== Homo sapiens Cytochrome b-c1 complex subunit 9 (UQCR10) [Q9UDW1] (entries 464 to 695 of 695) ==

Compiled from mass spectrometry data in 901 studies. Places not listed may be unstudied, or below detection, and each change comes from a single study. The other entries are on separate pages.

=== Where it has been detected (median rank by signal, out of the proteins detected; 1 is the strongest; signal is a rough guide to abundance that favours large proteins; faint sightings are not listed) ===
- K029A cells [#3700 of 6600 (1 study)]
- endothelial cells [#3000 of 4300 (1 study)]
- dental pulp stem cells [#3000 of 4400 (1 study)]
- SK-N-BE(2) cells [#3700 of 6600 (2 studies, 3500 to 3900)]
- embryonic stem cells [#3900 of 7200 (5 studies, 870 to 6400)]
- NCI-H1568 cells [#3900 of 7200 (1 study)]
- U1 cells (Homo sapiens with Human immunodeficiency virus 1) [#3700 of 6400 (1 study)]
- cultured breast cell line [#3800 of 6900 (1 study)]
- transplanted colon organoids [#3200 of 4700 (1 study)]
- OPM-2 cells [#4200 of 8100 (1 study)]
- medulloblastoma [#4000 of 7700 (2 studies, 3400 to 4700)]
- VL-17A cells [#3600 of 6100 (1 study)]
- Caco-2 cells (Homo sapiens with Severe acute respiratory syndrome coronavirus 2) [#3300 of 5100 (4 studies, 2900 to 3300)]
- SET-2 cells [#3600 of 5900 (1 study)]
- SK-OV-3 cells [#3300 of 4800 (1 study)]
- lung endothelial cells [#4300 of 8500 (1 study)]
- induced hepatocytes [#3600 of 5900 (1 study)]
- CD8+ CAR-T cells [#3800 of 6400 (1 study)]
- N/TERT keratinocytes [#3300 of 4700 (1 study)]
- midbrain organoids [#3800 of 6300 (1 study)]
- pancreatic stroma [#3500 of 5300 (1 study)]
- NALM-6 cells [#4300 of 8100 (1 study)]
- SNU-423 cells [#4000 of 6600 (1 study)]
- iPSC-derived neural cells [#4500 of 8300 (1 study)]
- MRC-5 cells (Homo sapiens with Simian adenovirus Y25 with Severe acute respiratory syndrome coronavirus 2) [#3900 of 5900 (1 study)]
- TT cells [#4500 of 8100 (1 study)]
- A549-hACE2 cells (Homo sapiens with Severe acute respiratory syndrome coronavirus 2) [#4200 of 6700 (1 study)]
- intestinal epithelial cell monolayers [#3800 of 5500 (1 study)]
- cervical squamous cell carcinoma cells [#4100 of 6300 (1 study)]
- lung tumor [#4300 of 6800 (2 studies, 4200 to 4300)]
- MRC-5 cells [#4000 of 5900 (1 study)]
- A549-hACE2 cells [#4200 of 6700 (1 study)]
- synovial fibroblasts [#4000 of 6000 (1 study)]
- GSC456 glioblastoma stem cells [#4400 of 7000 (1 study)]
- MOLT-4 cells [#4100 of 6100 (1 study)]
- A549 cells (Homo sapiens with Simian adenovirus Y25 with Severe acute respiratory syndrome coronavirus 2) [#4200 of 6400 (1 study)]
- medulloblastoma tumor [#4800 of 8300 (1 study)]
- SNU-C5 cells (Homo sapiens with Escherichia coli) [#5100 of 9100 (1 study)]
- SNU-C5 cells [#4800 of 8000 (1 study)]
- kidney tubulointerstitium [#4400 of 6800 (1 study)]
- OECM-1 cells [#4400 of 6700 (1 study)]
- iPSC-derived astrocytes (Homo sapiens with JC polyomavirus) [#4700 of 7600 (1 study)]
- ovarian clear cell carcinoma cells [#4300 of 6100 (1 study)]
- foreskin fibroblasts [#5200 of 9000 (1 study)]
- KBM-7 cells [#4700 of 7500 (1 study)]
- OCI-Ly1 cells [#5000 of 7900 (1 study)]
- LM2 cells [#5000 of 7100 (1 study)]
- LS180 cells [#6200 of 11000 (1 study)]
- kidney tubular epithelial cells [#5900 of 9200 (1 study)]
- 1321N1 cells [#7000 of 11000 (1 study)]

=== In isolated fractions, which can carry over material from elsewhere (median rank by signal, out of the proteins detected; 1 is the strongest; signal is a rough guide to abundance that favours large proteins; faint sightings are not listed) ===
- U2OS cells, mitochondrial membranes [#38 of 3600 (1 study)]
- U2OS cells, mitochondria-enriched membranes [#43 of 3900 (1 study)]
- induced pluripotent stem cells, mitochondria-enriched membranes [#64 of 3300 (1 study)]
- neuroblastoma xenograft, plasma membrane [#120 of 4300 (1 study)]
- umbilical vein endothelial cells, mitochondria [#130 of 2900 (1 study)]
- fibroblasts, mitochondria-enriched membranes [#180 of 3100 (1 study)]
- lung adenocarcinoma cell lines, membranes [#190 of 2200 (1 study)]
- SK-N-AS cells, plasma membrane [#270 of 4400 (1 study)]
- MCF7 cells, membrane and organelle fraction [#180 of 1800 (1 study)]
- IMR-5 cells, plasma membrane [#300 of 4500 (1 study)]
- SK-N-BE(2)-C cells, plasma membrane [#330 of 4900 (1 study)]
- myeloma plasma cells, cell surface [#270 of 2000 (1 study)]
- brain, extracellular matrix [#210 of 1200 (1 study)]
- kidney tubulointerstitium, cellular fraction [#270 of 2000 (1 study)]
- HCT116 cells, mitochondria [#320 of 2700 (1 study)]
- substantia nigra, synaptosomes [#200 of 1100 (1 study)]
- HEK293T cells, mitochondria [#340 of 2800 (3 studies, 80 to 350)]
- skeletal muscle, mitochondria-enriched fraction [#220 of 1100 (1 study)]
- glomerulus, cellular fraction [#360 of 2300 (1 study)]
- SH-SY5Y cells, plasma membrane [#530 of 4600 (1 study)]
- NCI-H358 tumoroids, extracellular matrix extract [#410 of 2500 (1 study)]
- NGP cells, plasma membrane [#620 of 5500 (1 study)]
- substantia nigra, neuromelanin granules [#400 of 1800 (1 study)]
- U2OS cells, nucleus [#420 of 1600 (1 study)]
- HEK293 cells, mitochondria [#750 of 4800 (2 studies)]
- NBL-S cells, plasma membrane [#760 of 4800 (1 study)]
- DOK cells, migrasomes [#520 of 2300 (1 study)]
- BLaER1 cells, chromatin [#790 of 4800 (1 study)]
- HEK293 cells, soluble fraction [#750 of 4200 (1 study)]
- U2OS cells, chromatin [#700 of 3600 (2 studies, 310 to 1100)]
- 16HBE14o- cells, microvesicles [#730 of 3800 (1 study)]
- NB-EBC1 cells, plasma membrane [#840 of 5000 (1 study)]
- Kelly cells, plasma membrane [#710 of 3400 (1 study)]
- fetal cortex cerebroids, insoluble extracellular matrix fraction [#640 of 2500 (1 study)]
- retina, RIPA buffer extract [#910 of 4600 (1 study)]
- SHEP21N cells, membranes [#780 of 3200 (1 study)]
- NLF cells, plasma membrane [#940 of 4300 (1 study)]
- BEAS-2B cells, cytoplasm [#880 of 3800 (1 study)]
- iPSC-derived motor neurons, synaptosomes [#860 of 3300 (1 study)]
- liver, low-speed pellet [#990 of 3600 (1 study)]
- glioblastoma cells, mitochondria-associated membranes [#1500 of 7500 (1 study)]
- HEK293F cells, nucleus [#1200 of 5100 (1 study)]
- IMR-90 cells, soluble fraction [#1500 of 7100 (1 study)]
- cerebral cortex, synaptoneurosomes [#1400 of 5400 (1 study)]
- foreskin fibroblasts, cytoplasm [#1700 of 5900 (1 study)]

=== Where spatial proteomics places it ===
- mitochondrion [NCI-H1568 cells, NCI-H1975 cells, NCI-H2009 cells, NCI-H727 cells, Flp-In 293 cells, MRC-5 cells, HFFF2 cells, fibroblasts, HEK293 cells, THP-1 cells, iNeurons, iPSC-CMs, A549 cells]

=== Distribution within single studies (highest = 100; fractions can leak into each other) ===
- HCC1419 cells 100, MCF7 cells 67, T47D cells 58, SUM149PT cells 53, down to HCC38 cells 34
- hepatocytes 100, Kupffer cells 49, liver sinusoidal endothelial cells 24, hepatic stellate cells 18
- EBV B lymphoblastoid cells cell surface 100, RS4;11 cells cell surface 69, KOPN-8 cells cell surface 34, SUP-B15 cells cell surface 32
- MOLM-13 cells 100, HL-60 cells 94, KG-1 cells 76, ML-2 cells 69, down to SET-2 cells 22
- TANOUE cells 100, TALL-104 cells 73, 697 cells 72, ALL-PO cells 72, down to COG-LL-402h cells 23
- KYSE-270 cells 100, SU.86.86 cells 80, TT cells 40, COR-L24 cells 17
- NUGC cells 100, HFE cells 54, MKN cells 40
- pelvis 100, skull 50, vertebra 43
- HuH-1 cells 100, HepG2 cells 88, SNU-182 cells 58, PH5CH hepatocytes 56, down to SNU-387 cells 34
- MCF7 cells 100, NCI-H2030 cells 92, NCI-H1975 cells 61, A431 cells 55, down to Jurkat cells 18
- MIA PaCa-2 cells 100, Panc 10.05 cells 97, AsPC-1 cells 73, SW1990 cells 65, down to PANC-1 cells 20
- HuH-1 cells 100, HepG2 cells 88, SNU-182 cells 57, PH5CH cells 55, down to SNU-387 cells 33
- MCF10A cells 100, BT-549 cells 37, MDA-MB-231 cells 23
- fractions of MDA-MB-231 cells: motile vesicles 100, blebbisomes 74, large extracellular vesicles 28, small extracellular vesicles 1

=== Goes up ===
- human 22Rv1 prostate cancer cells vs human RWPE-1 benign prostate epithelial cells; 22Rv1 prostate cancer cells vs benign RWPE-1 cells, both in MEM: 1.7-fold (n=3)
- human A1847 ovarian cancer cells; thalidomide-degrader-resistant vs parental: 1.6-fold (n=4)
- human A549 lung adenocarcinoma cells pre-treated with interferon alpha; RTCB knockout vs non-targeting control, both pre-treated with interferon alpha: 1.5-fold (n=4)
- human A549 lung carcinoma cells; cisplatin vs dimethylformamide vehicle: 1.6-fold (n=5)
- human A549-ACE2 cells; tubercidin vs DMSO, SARS-CoV infected: 1.6-fold (n=4)
- human bone marrow-derived mesenchymal stromal cells expanded in culture; adipogenic differentiation (14 days) vs undifferentiated: 2.5-fold (n=5)
- primary human brain microvascular endothelial cells; paraquat (100 µM, 24 h) vs untreated: quantified only in paraquat (n=3)
- surgically resected breast tissue from patients with triple-negative breast cancer; triple-negative breast tumor vs matched adjacent non-tumor tissue: 1.7-fold (n=9)
- human Calu-3 lung adenocarcinoma cells; ancestral SARS-CoV-2 (7 days) vs not infected: 1.5-fold (n=3)
- human Calu-3 lung adenocarcinoma cells; alpha variant SARS-CoV-2 (7 days) vs not infected: 1.8-fold (n=3)
- human CHLA-25 Ewing sarcoma cells with doxycycline-inducible EWSR1-ERG shRNA; doxycycline-induced EWSR1-ERG knockdown vs untreated: 2-fold (n=3)
- 10-week cortical organoids differentiated from human induced pluripotent stem cells vs human induced pluripotent stem cells (UCLiOO017-A-1 line); cortical organoids (BrainPhys medium) vs undifferentiated iPSCs: quantified only in BrainPhys organoid (n=3)
- adipocytes differentiated in culture from stromal vascular fraction cells of human subcutaneous adipose tissue; rosiglitazone vs solvent control: 4.2-fold (n=7)
- human foreskin fibroblasts (HFF); 10 uM niclosamide vs DMSO: quantified only in Niclosamide 10 (n=3, technical repeats)
- human GSC456 glioblastoma stem cells; YRDC knockdown vs control knockdown, both in high threonine medium: 1.4-fold (n=4)
- human HAP1 TAP2 knockout cells; IFNγ vs untreated, in TAP2 knockout cells: 1.5-fold (n=3)
- human HEK293 cells; BI03058451 (1 µM, 24 h) vs DMSO: 1.3-fold (n=3)
- human HEK293 cells; cycloheximide (100 µg/ml, 24 h) vs DMSO: 1.4-fold (n=3)
- human HEK293 cells; CC-885 (1 µM, 24 h) vs DMSO: 1.3-fold (n=3)
- human HEK293 wild-type cells; hypoxia (1% O2, 1 week) vs normoxia (21% O2): 1.7-fold (n=3)
- human HEK293T cells; CerS6-Flag transfection vs empty vector: 1.8-fold (n=4)
- human Hep3B hepatoma cells with endogenous PNPLA3 (HiBiT-tagged); PNPLA3-I148M vs wild-type PNPLA3: 1.3-fold (n=8)
- differentiated human HepaRG hepatocyte-like cells; middle-dose deoxynivalenol vs DMSO vehicle: 1.6-fold (n=4)
- differentiated human HepaRG hepatocyte-like cells; high-dose deoxynivalenol vs DMSO vehicle: 2-fold (n=4)
- human HFF-1 foreskin fibroblasts; HCMV infection (72 h) vs mock, in wild-type cells: 1.7-fold (n=4)
- human HMC3 microglial cells; Torin2 (24 h) vs DMSO: 1.5-fold (n=3)
- proliferative early-passage human IMR90 lung fibroblasts; Inflachromene (5 days) vs untreated: 1.7-fold (n=3)
- induced hepatocytes differentiated from human iPSCs in culture vs human induced pluripotent stem cells; induced hepatocytes vs iPSCs, both control: 1.7-fold (n=5)
- H9 human embryonic stem cells differentiating into induced neurons by NGN2 induction; day 1 vs day 0 of neuronal differentiation: 1.3-fold (n=2)
- H9 human embryonic stem cells differentiating into induced neurons by NGN2 induction; day 2 vs day 0 of neuronal differentiation: 1.3-fold (n=2)
- H9 human embryonic stem cells differentiating into induced neurons by NGN2 induction; day 4 vs day 0 of neuronal differentiation: 1.3-fold (n=2)
- H9 human embryonic stem cells differentiating into induced neurons by NGN2 induction; day 6 vs day 0 of neuronal differentiation: 1.3-fold (n=2)
- H9 human embryonic stem cells differentiating into induced neurons by NGN2 induction; day 12 vs day 0 of neuronal differentiation: 1.3-fold (n=2)
- human Ff-I01 iPSCs differentiated into hepatocyte-like cells in 2D culture; day 13 of differentiation vs day 0 iPSCs: 1.4-fold (n=3)
- human Ff-I01 iPSCs differentiated into hepatocyte-like cells in 2D culture; day 17 of differentiation vs day 0 iPSCs: 2.5-fold (n=2)
- human Ff-I01 iPSCs differentiated into hepatocyte-like cells in 2D culture; day 21 of differentiation vs day 0 iPSCs: 2.2-fold (n=3)
- human K562 chronic myeloid leukemia cells and their imatinib-resistant derivative ImR; imatinib-resistant ImR vs parental K562, both drug-free: 2.2-fold (n=4)
- WHO grade I meningioma tumour tissue from patients; formalin-fixed paraffin-embedded vs fresh frozen preservation: 2.4-fold (n=8)
- primary human myotubes differentiated in culture from skeletal muscle myoblasts in serum-free medium; day 10 vs day 1 of differentiation, with IGF1: 1.6-fold (n=4)
- hSYN1::dTomato-positive cells FACS-sorted from telencephalic organoids grown from human H9 dual reporter stem cells; day 120 vs day 40 in hSYN1::dTomato+ neurons: 1.4-fold (n=3)
- human PANC-1 pancreatic cancer cells; RMC-7977 (168 h) vs DMSO: 1.7-fold (n=3)
- pancreatic cells differentiated in vitro from human embryonic stem cell line HUES8; day 59 duct-like organoids vs day 13 pancreatic progenitors: 1.9-fold (n=3)
- human PaTu-8988T pancreatic cancer cells; 5 uM brequinar (24 h) vs DMSO: 1.6-fold (n=3)
- human SH-SY5Y neuroblastoma cells; differentiated vs undifferentiated, wild type: 2.5-fold (n=3)
- human SH-SY5Y neuroblastoma cells; FT671 vs DMSO, undifferentiated: 1.7-fold (n=3)
- human SH-SY5Y neuroblastoma cells; retinoic acid in 10% FBS for 6 days vs undifferentiated: 9.1-fold (n=3)
- human SH-SY5Y neuroblastoma cells; retinoic acid then retinoic acid plus TPA in 10% FBS for 6 days vs undifferentiated: 7.7-fold (n=3)
- human SH-SY5Y neuroblastoma cells; retinoic acid in 3% FBS for 6 days vs undifferentiated: 11-fold (n=3)
- human SH-SY5Y neuroblastoma cells; retinoic acid then retinoic acid plus TPA in 3% FBS for 6 days vs undifferentiated: 6.9-fold (n=3)
- intact dorsal forebrain-enriched telencephalic organoids grown from human H9 embryonic stem cells; day 90 vs day 60: 1.3-fold (n=3)
- PMA-differentiated human THP-1 macrophages; MVA infection (12 h) vs mock-infected (12 h): 1.7-fold (n=2)
- PMA-differentiated human THP-1 macrophages vs human THP-1 cells; PMA-differentiated M0 macrophages vs undifferentiated THP-1 monocytes: 5.9-fold (n=3)
- human WaGa Merkel cell carcinoma cells; TA shRNA knockdown vs no knockdown, both with doxycycline for 9 days: 1.7-fold (n=3)
- human WERI-RB1 retinoblastoma cells; etoposide-resistant WERI-ETOR vs parental WERI-RB1: 2.8-fold (n=5)
- human WPMY-1 prostate stromal cells; miR-141 overexpression vs scrambled control: 2.2-fold (n=3)

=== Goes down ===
- human acute myeloid leukaemia cells; TGS1 knockdown vs control shRNA: 1.7-fold (n=3)
- human BT-549 breast cancer cells vs human MCF-10A breast epithelial cells; BT-549 triple-negative breast cancer cells vs non-tumorigenic MCF-10A cells: 2.6-fold (n=9)
- primary chronic lymphocytic leukemia B cells from peripheral blood of patients, cultured ex vivo; 96 h after BCR stimulation vs before stimulation: 1.5-fold (n=6)
- extracellular vesicles isolated from the interstitium of human colon tissue; colon tumour vs non-tumour mucosa: 2.1-fold (n=10)
- embryoid bodies differentiated from human hi12 iPSCs vs human hi12 induced pluripotent stem cells; embryoid bodies vs iPSCs: 2-fold (n=3)
- patient-derived GNS166 glioma stem cells; 5 µM DDI199 (48 h) vs untreated: 2.4-fold (n=3)
- human HEK293T cells; chronic heat stress 39 °C for 4 days vs 37 °C, Hsp90α knockout: 1.8-fold (n=3)
- immature hepatocytes (day 16 of differentiation) derived from human embryonic stem cells; HNF4A DNA-binding domain deletion vs wild type, at day 16: 2.1-fold (n=4)
- human HL-60 clone 15 cells; sodium butyrate plus IL-5 (5 days) vs undifferentiated: 2-fold (n=4)
- human iPSC-derived (KOLF2.1J) neurons differentiated for 21 days; HSV-1 (MOI 1, 5 days) vs mock infection: 1.6-fold (n=3)
- human Ff-I01 iPSCs differentiated into hepatocyte-like cells in 2D culture; day 4 of differentiation vs day 0 iPSCs: 2.1-fold (n=2)
- human Ff-I01 iPSCs differentiated into hepatocyte-like cells in 2D culture; day 7 of differentiation vs day 0 iPSCs: 1.4-fold (n=3)
- kidney organoids differentiated from human induced pluripotent stem cells; day 34 vs day 22 of differentiation: 1.9-fold (n=3)
- human KM-12 colorectal cancer cells; 100 nM CG-428 (2 h) vs DMSO: 1.7-fold (n=3)
- human MDA-MB-231 breast cancer cells vs human MCF-10A breast epithelial cells; MDA-MB-231 triple-negative breast cancer cells vs non-tumorigenic MCF-10A cells: 4.1-fold (n=9)
- formalin-fixed paraffin-embedded pancreas tissue from people; pancreatoblastoma vs normal: 1.9-fold (n=9)
- formalin-fixed paraffin-embedded pancreas tissue from people; pancreatic ductal adenocarcinoma vs normal: 1.5-fold (n=9)
- human SKOV3-IP1 ovarian cancer cells; 500 nM decitabine vs untreated: quantified only in control (n=3)
- human THP-1 cells; Semliki Forest virus infection vs mock: 2-fold (n=4)
- human U1 promonocytic cells latently infected with HIV-1; DON plus prostratin vs untreated: 1.4-fold (n=3)
- human U937 promonocytic cells; DON vs untreated: 1.3-fold (n=3)

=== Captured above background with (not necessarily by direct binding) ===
- pull-downs with NeutrAvidin beads from lysates of human bone marrow stromal cells; ppsHA pull-down vs biotin alone: quantified only in ppsHA (n=5)
- pull-downs with NeutrAvidin beads from lysates of human bone marrow stromal cells; heparin pull-down vs biotin alone: quantified only in heparin (n=5)
- anti-FLAG pull-downs from human CHLA-06 atypical teratoid rhabdoid tumor cells; 3xFLAG-AMBRA1 pull-down vs 3xFLAG alone, both with pevonedistat: 2.4-fold (n=5)
- anti-GFP pull-downs from human ERCC1-deficient cells expressing GFP constructs; GFP-ERCC1 R156W pull-down vs GFP alone, after UV: 2.2-fold (n=4)
- neutravidin pull-downs of clicked probe-labeled proteins from human epithelial cancer cells; x-alk-IAA probe with UV vs DMSO vehicle: 2.6-fold (n=4)
- neutravidin pull-downs of clicked probe-labeled proteins from human epithelial cancer cells; x-alk-IAA probe with UV vs without UV: 2.8-fold (n=4)
- anti-FLAG pull-downs from human HaCaT keratinocytes expressing FLAG-tagged dengue virus envelope protein; wild-type envelope pull-down vs control pull-down: 4.7-fold (n=3)
- streptavidin pull-downs of miniTurbo proximity labelling in human Flp-In T-REx 293 cells; RIPK2-miniTurbo pull-down vs GFP-miniTurbo, both DMSO: 3.2-fold (n=3)
- acyl-biotin exchange streptavidin pull-downs from human HEK293 cells; hydroxylamine-treated (S-palmitoylated protein enrichment) vs no hydroxylamine control: quantified only in hydroxylamine (n=4)
- anti-FLAG pull-downs from human HEK293T cells; NDUFAB1-FLAG pull-down vs wild-type control pull-down: 4.3-fold (n=3)
- probe-labelled, click-enriched proteins from human HEK293T cells overexpressing ZDHHC20; ZDHHC20(Y181G) vs wild-type ZDHHC20, both labelled with 18-Bz probe: quantified only in Y181G mutant (n=4)
- GFP-Trap pull-downs from human HEK293T cells transiently expressing split-Venus constructs; ARL6IP1-FAM134B heterodimer (V1-ARL6IP1/V2-FAM134B) pull-down vs Venus control: 2.6-fold (n=3)
- anti-GFP pull-downs from human HEK293T cells transiently expressing split-Venus fragments; FAM134C homodimer pull-down vs Venus fragments alone: quantified only in FAM134C homodimer (n=3)
- anti-GFP BiCAP pull-downs from human HEK293T cells co-expressing V1 and V2 constructs; FAM134B BiCAP pull-down vs control vector pull-down: 2.8-fold (n=3)
- anti-GFP BiCAP pull-downs from human HEK293T cells co-expressing V1 and V2 constructs; FAM134B BiCAP pull-down vs control vector pull-down, both with Torin 1: 4.7-fold (n=3)
- pull-downs of SFB-tagged proteins from human HEK293T cells; SFB-FAM134B pull-down vs SFB-empty pull-down, both with non-targeting siRNA: quantified only in FAM134B NT (n=3)
- streptavidin pull-downs of APEX2-biotinylated proteins from human HEK293T cells; lysosomal APEX2 (LAMP1) vs cytosolic APEX2 (NES): 2.9-fold (n=3)
- APEX proximity-labelling pull-downs from human HEK293T cells; APEX-p62 pull-down vs APEX alone: 2.6-fold (n=5)
- anti-FLAG pull-downs from human HKE3 colon cancer cells; FLAG-BAD pull-down vs empty vector pull-down: 4.5-fold (n=6)
- anti-FLAG pull-downs from human Huh7 cells; ATG7(2) pull-down vs empty vector pull-down: quantified only in ATG7(2) bait (n=3)
- human Group 3 medulloblastoma cells; NDP52 IP vs control IP, both irradiated: 2.1-fold (n=3)
- anti-FLAG pull-downs from human OVCAR5 cells; FLAG-CT45 pull-down vs FLAG alone: quantified only in FLAG-CT45 (n=3)
- anti-TBC1D4 immunoprecipitates from human skeletal muscle; anti-TBC1D4 pull-down (insulin-stimulated) vs control IgG: 3.2-fold (n=4)
- BioID proximity-labelled proteins from human T-REx HEK293 cells; NS2A BioID vs negative control: 5.3-fold (n=3)
- BioID proximity-labelled proteins from human T-REx HEK293 cells; NS4B BioID vs negative control: 7.2-fold (n=4)

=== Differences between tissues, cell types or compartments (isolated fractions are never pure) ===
- extracellular vesicles isolated by density gradient from postmortem brain tissue of individuals with Alzheimer's disease; density fraction 4 (endo-lysosomal-enriched EVs) vs fraction 1 (plasma membrane-enriched EVs): 3.9-fold higher (n=8)
- extracellular vesicles isolated by density gradient from postmortem brain tissue of individuals with Alzheimer's disease; density fraction 7 (mitochondria-enriched EVs) vs fraction 4 (endo-lysosomal-enriched EVs): 7.6-fold higher (n=8)
- extracellular vesicles isolated by density gradient from postmortem brain tissue of individuals with Alzheimer's disease; density fraction 8 vs fraction 1: 35-fold higher (n=5)
- Homo sapiens CD4+ T cells; membrane/organelle fraction vs cytosol, resting cells: 5.3-fold higher (n=3)
- Homo sapiens cultured cells; nucleus vs cytoplasm in mock-infected cells: 2.8-fold higher (n=4)
- Homo sapiens; foreskin fibroblasts vs H9 embryonic stem cells: 1.5-fold lower (n=3)
- Homo sapiens foreskin fibroblasts; nuclear vs cytoplasmic fraction, mock-infected: 2-fold lower (n=3)
- Homo sapiens HEK293F cells; nuclear fraction vs cytoplasmic fraction: 5.5-fold higher (n=4)
- Homo sapiens; hepatic stellate cells vs hepatocytes: 5.2-fold lower (n=3)
- Homo sapiens; HUVECs vs iPSCs: 2.1-fold lower (n=3)
- Homo sapiens; liver sinusoidal endothelial cells vs hepatocytes: 4.2-fold lower (n=3)
- extracellular vesicles from human MDA-MB-231 breast cancer cells; MoVes vs small EVs: 270-fold higher (n=3)
- Homo sapiens; hSYN1::dTomato+ neurons vs SOX2::EGFP+ progenitors at day 40: 1.3-fold lower (n=3)
- Homo sapiens; hSYN1::dTomato+ neurons vs SOX2::EGFP+ progenitors at day 90: 1.6-fold higher (n=3)
- Homo sapiens; hSYN1::dTomato+ neurons vs SOX2::EGFP+ progenitors at day 120: 1.4-fold higher (n=3)
- Homo sapiens; stroma vs tumor epithelium: 2.8-fold lower (n=15)
- Homo sapiens skeletal muscle; type II vs type I fibers, before training: 1.6-fold lower (n=12)
- Homo sapiens; skull vs pelvis: 2-fold lower (n=15)
- Homo sapiens; type 2 vs type 1 fibres, before training: 2.2-fold lower (n=4)
- laser-microdissected formalin-fixed post-mortem human brain tissue; white matter vs cortex in control brain: 2.8-fold lower (n=3)

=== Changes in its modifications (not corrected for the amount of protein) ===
- Y44 phosphotyrosine (Q9UDW1): washed blood platelets from healthy adult volunteers; CRP-XL (10 µg/ml, 5 min) vs resting: 4.4-fold lower (n=5)